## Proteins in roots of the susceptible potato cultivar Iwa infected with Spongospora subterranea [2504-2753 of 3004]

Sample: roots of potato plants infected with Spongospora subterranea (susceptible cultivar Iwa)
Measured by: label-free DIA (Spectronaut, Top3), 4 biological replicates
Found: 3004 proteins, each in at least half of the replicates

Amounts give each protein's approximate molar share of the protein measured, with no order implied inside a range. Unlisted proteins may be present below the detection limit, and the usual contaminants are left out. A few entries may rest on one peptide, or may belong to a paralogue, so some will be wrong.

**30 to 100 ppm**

| id | name | organism |
| --- | --- | --- |
| 4CL1/4CL2 | 4-coumarate--CoA ligase 1 | Solanum tuberosum |
| A0A0H5QIP5 | H(+)-transporting two-sector ATPase | Spongospora subterranea |
| A0A0H5QK37 | Uncharacterized protein | Spongospora subterranea |
| A0A0H5QLS8 | 5-methyltetrahydropteroyltriglutamate--homocysteine S-methyltransferase | Spongospora subterranea |
| A0A0H5R428 | Superoxide dismutase | Spongospora subterranea |
| A0A0H5R519 | GST N-terminal domain-containing protein | Spongospora subterranea |
| A0A0H5R5J8 | S-adenosylmethionine synthase | Spongospora subterranea |
| A0A0H5R6J9 | Malate synthase | Spongospora subterranea |
| A0A0H5R774 | Uncharacterized protein | Spongospora subterranea |
| A0A0H5R8D9 | serine--tRNA ligase | Spongospora subterranea |
| A0A0H5RAY7 | 4-hydroxyphenylpyruvate dioxygenase | Spongospora subterranea |
| A0A0H5RCH5 | NodB homology domain-containing protein | Spongospora subterranea |
| A0A0H5RF18 | Heat shock protein 70 | Spongospora subterranea |
| A0A0H5RJ95 | Uncharacterized protein | Spongospora subterranea |
| A0A0H5RUC1 | Uncharacterized protein | Spongospora subterranea |
| B13G_2 | Glucan endo-1,3-beta-D-glucosidase | Solanum tuberosum |
| clpP | ATP-dependent Clp protease proteolytic subunit | Solanum tuberosum |
| EFTS | Elongation factor Ts, mitochondrial | Solanum tuberosum |
| EIF5A5 | Eukaryotic translation initiation factor 5A-5 | Solanum tuberosum |
| GWD3 | Glucan/water dikinase | Solanum tuberosum |
| LOC102577590 | Inositol-3-phosphate synthase | Solanum tuberosum |
| LOC102577615 | Lipoxygenase | Solanum tuberosum |
| LOC102578539 | Heat shock protein 90 | Solanum tuberosum |
| LOC102578881 | Dihydroorotate dehydrogenase (quinone), mitochondrial | Solanum tuberosum |
| LOC102578999 | Transport inhibitor response 1 | Solanum tuberosum |
| LOC102579046 | Histone-lysine N-methyltransferase, H3 lysine-9 specific SUVH1 | Solanum tuberosum |
| LOC102579248 | Pectin acetylesterase | Solanum tuberosum |
| LOC102579484 | Protein SGT1 homolog | Solanum tuberosum |
| LOC102579979 | Cullin 1B | Solanum tuberosum |
| LOC102580004 | Short-chain dehydrogenase/reductase 2 | Solanum tuberosum |
| LOC102580248 | D-3-phosphoglycerate dehydrogenase | Solanum tuberosum |
| LOC102580359 | Farnesyltranstransferase | Solanum tuberosum |
| LOC102580386 | AMP deaminase | Solanum tuberosum |
| LOC102580560 | Ornithine cyclodeaminase | Solanum tuberosum |
| LOC102580725 | AAA ATPase | Solanum tuberosum |
| LOC102581220 | Transaldolase | Solanum tuberosum |
| LOC102581630 | DNA double-strand break repair rad50 ATPase | Solanum tuberosum |
| LOC102582116 | Cysteine desulfurase | Solanum tuberosum |
| LOC102582680 | Splicing factor | Solanum tuberosum |
| LOC102582778 | V-ATPase 69 kDa subunit | Solanum tuberosum |
| LOC102582803 | Glycosyltransferase | Solanum tuberosum |
| LOC102582853 | Glycosyltransferase | Solanum tuberosum |
| LOC102583127 | Class IV chitinase | Solanum tuberosum |
| LOC102583511 | PLD phosphodiesterase domain-containing protein | Solanum tuberosum |
| LOC102584336 | Uroporphyrinogen decarboxylase | Solanum tuberosum |
| LOC102584682 | Importin beta-1 | Solanum tuberosum |
| LOC102584989 | Transitional endoplasmic reticulum ATPase | Solanum tuberosum |
| LOC102585056 | Polypyrimidine tract binding protein | Solanum tuberosum |
| LOC102585092 | Osmotin | Solanum tuberosum |
| LOC102585126 | Carboxypeptidase | Solanum tuberosum |
| LOC102585142 | 26S proteasome non-ATPase regulatory subunit 1 homolog | Solanum tuberosum |
| LOC102585295 | AP-1 complex subunit gamma | Solanum tuberosum |
| LOC102585420 | Hypothetical salt-inducible protein | Solanum tuberosum |
| LOC102585794 | Phospholipase A1 | Solanum tuberosum |
| LOC102585875 | Inorganic diphosphatase | Solanum tuberosum |
| LOC102586020 | Protein kinase domain-containing protein | Solanum tuberosum |
| LOC102586148 | K+ channel tetramerisation | Solanum tuberosum |
| LOC102586319 | GTP-binding 2 | Solanum tuberosum |
| LOC102586340 | Acetyl-CoA carboxylase | Solanum tuberosum |
| LOC102586589 | Phosphoenolpyruvate carboxylase | Solanum tuberosum |
| LOC102586756 | Spermidine synthase | Solanum tuberosum |
| LOC102586957 | Peroxidase | Solanum tuberosum |
| LOC102587238 | Glycerol-3-phosphate acyltransferase | Solanum tuberosum |
| LOC102587324 | Syntaxin | Solanum tuberosum |
| LOC102588274 | 2-oxoglutarate-dependent dioxygenase | Solanum tuberosum |
| LOC102588309 | Pyridoxin biosynthesis protein PDX1 | Solanum tuberosum |
| LOC102588450 | Mutt domain protein | Solanum tuberosum |
| LOC102588597 | Vacuolar protein sorting-associated protein 11 homolog | Solanum tuberosum |
| LOC102588810 | Tryptophan synthase | Solanum tuberosum |
| LOC102589007 | Cytochrome P450 CYP82E4v2 nicotine demethylase | Solanum tuberosum |
| LOC102589344 | DNA-repair protein XRCC4 | Solanum tuberosum |
| LOC102589616 | CDC5 | Solanum tuberosum |
| LOC102589944 | NAD-dependent isocitrate dehydrogenase | Solanum tuberosum |
| LOC102590351 | Serine/threonine-protein phosphatase | Solanum tuberosum |
| LOC102590445 | Multidrug/pheromone exporter, MDR family, ABC transporter family | Solanum tuberosum |
| LOC102590459 | Aldose 1-epimerase | Solanum tuberosum |
| LOC102590549 | SAICAR synthetase | Solanum tuberosum |
| LOC102590622 | Beta-adaptin-like protein | Solanum tuberosum |
| LOC102590871 | Annexin 11 | Solanum tuberosum |
| LOC102590919 | UDP-glucose 6-dehydrogenase | Solanum tuberosum |
| LOC102591049 | Cinnamoyl-CoA reductase | Solanum tuberosum |
| LOC102591414 | Mannan endo-1,4-beta-mannosidase | Solanum tuberosum |
| LOC102591662 | Protein kinase | Solanum tuberosum |
| LOC102591730 | Systemin receptor SR160 | Solanum tuberosum |
| LOC102591948 | Mitochondrial carrier | Solanum tuberosum |
| LOC102592268 | Heat shock protein | Solanum tuberosum |
| LOC102592345 | Alanine--glyoxylate aminotransferase | Solanum tuberosum |
| LOC102592424 | Glycerophosphodiester phosphodiesterase | Solanum tuberosum |
| LOC102592696 | Gamma-glutamylcyclotransferase | Solanum tuberosum |
| LOC102592757 | Xyloglucan endotransglucosylase/hydrolase | Solanum tuberosum |
| LOC102592927 | FAD-binding PCMH-type domain-containing protein | Solanum tuberosum |
| LOC102593155 | 4-coumarate--CoA ligase | Solanum tuberosum |
| LOC102593229 | Pectate lyase | Solanum tuberosum |
| LOC102593628 | Aldo-keto reductase family 4 member C10 | Solanum tuberosum |
| LOC102593653 | Uncharacterized protein | Solanum tuberosum |
| LOC102594136 | Cytochrome P450 | Solanum tuberosum |
| LOC102594153 | Acetyl-CoA synthetase | Solanum tuberosum |
| LOC102594156 | Syntaxin | Solanum tuberosum |
| LOC102594417 | Thiamine biosynthesis protein ThiC variant L1 | Solanum tuberosum |
| LOC102594537 | NADPH oxidoreductase | Solanum tuberosum |
| LOC102595280 | Histone deacetylase | Solanum tuberosum |
| LOC102595298 | Thaumatin | Solanum tuberosum |
| LOC102595336 | Copine | Solanum tuberosum |
| LOC102595737 | Anthranilate synthase | Solanum tuberosum |
| LOC102596087 | UDP-n-acteylglucosamine pyrophosphorylase | Solanum tuberosum |
| LOC102596514 | Dopamine beta-monooxygenase | Solanum tuberosum |
| LOC102596870 | Phenylcoumaran benzylic ether reductase | Solanum tuberosum |
| LOC102596919 | Importin subunit alpha | Solanum tuberosum |
| LOC102597159 | Agglutinin isoform | Solanum tuberosum |
| LOC102597209 | Protein carboxyl methylase | Solanum tuberosum |
| LOC102597239 | Serine/threonine protein phosphatase 2a regulatory subunit A | Solanum tuberosum |
| LOC102597682 | Plant synaptotagmin | Solanum tuberosum |
| LOC102597781 | Phenylalanine ammonia-lyase | Solanum tuberosum |
| LOC102597850 | Prolyl-tRNA synthetase | Solanum tuberosum |
| LOC102598019 | Phospholipase A1 | Solanum tuberosum |
| LOC102598068 | VHS domain-containing protein | Solanum tuberosum |
| LOC102598081 | Glycosyltransferase | Solanum tuberosum |
| LOC102598172 | Acylamino-acid-releasing enzyme | Solanum tuberosum |
| LOC102598175 | Trafficking protein particle complex subunit | Solanum tuberosum |
| LOC102598213 | LEDI-5c protein | Solanum tuberosum |
| LOC102598609 | Epoxide hydrolase | Solanum tuberosum |
| LOC102598721 | UDP-glucoronosyl/UDP-glucosyl transferase family protein | Solanum tuberosum |
| LOC102599038 | Hydroxyproline-rich glycoprotein family protein | Solanum tuberosum |
| LOC102599245 | Succinic semialdehyde reductase isofom1 | Solanum tuberosum |
| LOC102599273 | Cytochrome c oxidase subunit 5C | Solanum tuberosum |
| LOC102599391 | 4-coumarate--CoA ligase | Solanum tuberosum |
| LOC102599655 | BRCA1-A complex subunit BRE | Solanum tuberosum |
| LOC102599681 | Uncharacterized protein | Solanum tuberosum |
| LOC102599737 | Endo-1,3-1,4-beta-d-glucanase | Solanum tuberosum |
| LOC102599740 | mRNA, clone: RAFL25-31-I24 | Solanum tuberosum |
| LOC102599812 | Nucleolin | Solanum tuberosum |
| LOC102600049 | Ubiquitin activating enzyme | Solanum tuberosum |
| LOC102600187 | ATP-dependent Clp protease proteolytic subunit | Solanum tuberosum |
| LOC102600245 | Uncharacterized protein | Solanum tuberosum |
| LOC102600344 | Acyl-CoA thioesterase | Solanum tuberosum |
| LOC102600426 | SWIb domain-containing protein | Solanum tuberosum |
| LOC102600476 | Serine/threonine-protein phosphatase | Solanum tuberosum |
| LOC102600480 | Cytidine deaminase | Solanum tuberosum |
| LOC102600885 | Stress-response A/B barrel domain-containing protein | Solanum tuberosum |
| LOC102601101 | Galactose oxidase | Solanum tuberosum |
| LOC102601545 | PWWP domain-containing protein | Solanum tuberosum |
| LOC102601715 | Hydrogen peroxide-induced 1 | Solanum tuberosum |
| LOC102601748 | Chloride channel protein | Solanum tuberosum |
| LOC102601849 | Glycosyltransferase | Solanum tuberosum |
| LOC102601883 | Usp domain-containing protein | Solanum tuberosum |
| LOC102602095 | Dienelactone hydrolase family protein | Solanum tuberosum |
| LOC102602105 | 50S robosomal protein L11 | Solanum tuberosum |
| LOC102602137 | Pentatricopeptide repeat-containing protein | Solanum tuberosum |
| LOC102602323 | Cell cycle regulatory protein | Solanum tuberosum |
| LOC102602329 | Uncharacterized protein | Solanum tuberosum |
| LOC102602342 | Ran-binding protein | Solanum tuberosum |
| LOC102602709 | RNA polymerase-associated protein RTF1 | Solanum tuberosum |
| LOC102602861 | GTPase | Solanum tuberosum |
| LOC102603436 | Isoamyl acetate-hydrolyzing esterase | Solanum tuberosum |
| LOC102603773 | Pro-resilin | Solanum tuberosum |
| LOC102603836 | 4,5-DOPA dioxygenase extradiol | Solanum tuberosum |
| LOC102603917 | Glutamine cyclotransferase | Solanum tuberosum |
| LOC102604048 | Peroxidase | Solanum tuberosum |
| LOC102604088 | Serine/threonine-protein phosphatase | Solanum tuberosum |
| LOC102604228 | Hydrolase | Solanum tuberosum |
| LOC102604318 | L-lactate dehydrogenase | Solanum tuberosum |
| LOC102604462 | Structural constituent of cell wall | Solanum tuberosum |
| LOC102604479 | MHD domain-containing protein | Solanum tuberosum |
| LOC102604643 | Delta-aminolevulinic acid dehydratase | Solanum tuberosum |
| LOC102604705 | Carbamoyl phosphate synthase small subunit | Solanum tuberosum |
| LOC102605049 | Cholinephosphate cytidylyltransferase | Solanum tuberosum |
| LOC102605642 | Dipeptidyl peptidase IV | Solanum tuberosum |
| LOC102606144 | Cold-induced thioredoxin domain-containing protein | Solanum tuberosum |
| LOC102606331 | Transporter | Solanum tuberosum |
| LOX1.8 | Probable linoleate 9S-lipoxygenase 8 | Solanum tuberosum |
| M0ZG44 | Ulp1 protease family, C-terminal catalytic domain containing protein | Solanum tuberosum |
| M0ZHM4 | Arginine--tRNA ligase | Solanum tuberosum |
| M0ZMY4 | 39 kDa EF-Hand containing protein | Solanum tuberosum |
| M0ZSE2 | AT-hook motif nuclear-localized protein | Solanum tuberosum |
| M0ZSK0 | ATP-dependent Clp protease proteolytic subunit | Solanum tuberosum |
| M0ZWG5 | Iqd32 (IQ-domain 32) | Solanum tuberosum |
| M0ZWQ6 | TLDc domain-containing protein | Solanum tuberosum |
| M0ZYD7 | PMR5N domain-containing protein | Solanum tuberosum |
| M0ZYV5 | Fasciclin-like arabinogalactan protein 19 | Solanum tuberosum |
| M1A3M1 | Eukaryotic translation initiation factor 2 family protein / eIF-2 family protein | Solanum tuberosum |
| M1A5D2 | Vesicle-associated membrane protein | Solanum tuberosum |
| M1A5E2 | mRNA-decapping enzyme | Solanum tuberosum |
| M1A6C3 | Acylamino-acid-releasing enzyme | Solanum tuberosum |
| M1A9A6 | Peptidylprolyl isomerase | Solanum tuberosum |
| M1ABD0 | Vacuolar sorting receptor | Solanum tuberosum |
| M1AE45 | SIT4 phosphatase-associated family protein | Solanum tuberosum |
| M1AFM2 | Saposin B-type domain-containing protein | Solanum tuberosum |
| M1AI46 | ATP-dependent (S)-NAD(P)H-hydrate dehydratase | Solanum tuberosum |
| M1AKU6 | Sinapyl alcohol dehydrogenase 2 | Solanum tuberosum |
| M1ARX4 | 26S proteasome regulatory subunit p27 | Solanum tuberosum |
| M1ASG0 | Arginine/serine-rich protein | Solanum tuberosum |
| M1ASV2 | Branched-chain alpha-keto acid dehydrogenase E2 subunit | Solanum tuberosum |
| M1AT18 | Multidrug resistance-associated protein 2, 6 (Mrp2, 6), abc-transoprter | Solanum tuberosum |
| M1AT22 | Complex 1 family protein | Solanum tuberosum |
| M1AT72 | Beta-glucosidase | Solanum tuberosum |
| M1AXR4 | Anthocyanin acyltransferase | Solanum tuberosum |
| M1B2B6 | Protein transport protein Sec24 | Solanum tuberosum |
| M1B2C0 | RNA recognition motif-containing protein | Solanum tuberosum |
| M1B2U5 | NADPH--cytochrome P450 reductase | Solanum tuberosum |
| M1B3W3 | 5'-nucleotidase | Solanum tuberosum |
| M1B5K6 | Aldehyde dehydrogenase (NAD+) | Solanum tuberosum |
| M1B5S6 | Uncharacterized protein | Solanum tuberosum |
| M1B6Y4 | Myosin heavy chain | Solanum tuberosum |
| M1B8J3 | Glycosyltransferase | Solanum tuberosum |
| M1BAR5 | Molybdopterin cofactor sulfurase | Solanum tuberosum |
| M1BAW7 | Stromal antigen | Solanum tuberosum |
| M1BBF7 | Vernalization independence 3 | Solanum tuberosum |
| M1BCL1 | 26S proteasome regulatory particle non-ATPase subunit 8 | Solanum tuberosum |
| M1BCU1 | Protein kinase family protein | Solanum tuberosum |
| M1BD68 | Stem 28 kDa glycoprotein | Solanum tuberosum |
| M1BE30 | Reverse transcriptase | Solanum tuberosum |
| M1BG50 | Desacetoxyvindoline 4-hydroxylase | Solanum tuberosum |
| M1BH02 | Lipoxygenase | Solanum tuberosum |
| M1BJJ0 | Pantothenate kinase 2 | Solanum tuberosum |
| M1BLY8 | Caffeoyl-CoA O-methyltransferase | Solanum tuberosum |
| M1BNH4 | Xylem serine proteinase 1 | Solanum tuberosum |
| M1BNZ1 | Pectinesterase | Solanum tuberosum |
| M1BPD7 | Biotin-containing subunit of methylcrotonyl-CoA carboxylase | Solanum tuberosum |
| M1BSD0 | Protein transport protein Sec24C | Solanum tuberosum |
| M1BUC8 | 4-coumarate--CoA ligase | Solanum tuberosum |
| M1BYV1 | Nonspecific lipid transfer protein | Solanum tuberosum |
| M1C099 | Coated vesicle membrane protein | Solanum tuberosum |
| M1C2R1 | Cop9 signalosome complex subunit | Solanum tuberosum |
| M1C2V8 | 3-hydroxy-3-methylglutaryl coenzyme A synthase | Solanum tuberosum |
| M1C3A6 | Interferon-induced guanylate-binding protein | Solanum tuberosum |
| M1CD43 | Inositol-tetrakisphosphate 1-kinase | Solanum tuberosum |
| M1CIC8 | 4-coumarate--CoA ligase | Solanum tuberosum |
| M1CLE8 | Folylpolyglutamate synthase | Solanum tuberosum |
| M1CLN4 | Insulin degrading enzyme | Solanum tuberosum |
| M1CM99 | NEDD8-activating enzyme E1 regulatory subunit | Solanum tuberosum |
| M1CNB6 | RNase NGR2 | Solanum tuberosum |
| M1CQ13 | Sucrose-phosphate phosphatase | Solanum tuberosum |
| M1CQR3 | Glutamate-ammonia ligase | Solanum tuberosum |
| M1CSB2 | Rac-GTP binding protein | Solanum tuberosum |
| M1CUU7 | GDSL-like Lipase/Acylhydrolase family protein | Solanum tuberosum |
| M1CVT4 | Defensin J1-2 | Solanum tuberosum |
| M1CVU5 | Glucosyltransferase | Solanum tuberosum |
| M1CW30 | Tryptophanyl-tRNA synthetase | Solanum tuberosum |
| M1CWR0 | DNA-directed RNA polymerase subunit beta | Solanum tuberosum |
| M1D2C2 | Sucrose synthase | Solanum tuberosum |
| M1D3X9 | UDP-glucose:glucosyltransferase | Solanum tuberosum |
| M1D4F8 | Phospholipase A1 | Solanum tuberosum |
| M1D4N8 | U1snRNP-specific protein, U1A | Solanum tuberosum |
| M1D4T6 | CXE carboxylesterase | Solanum tuberosum |
| M1D5A0 | Oxidoreductase, 2OG-Fe(II) oxygenase family protein | Solanum tuberosum |
| M1D5B8 | Iaa-amino acid hydrolase 4 | Solanum tuberosum |
| M1D5S4 | Signal recognition particle subunit srp72 | Solanum tuberosum |
| M1D7X2 | Nuclear transport factor 2 | Solanum tuberosum |
| M1DC08 | Anthocyanin acyltransferase | Solanum tuberosum |
| STH-2 | Pathogenesis-related protein STH-2 | Solanum tuberosum |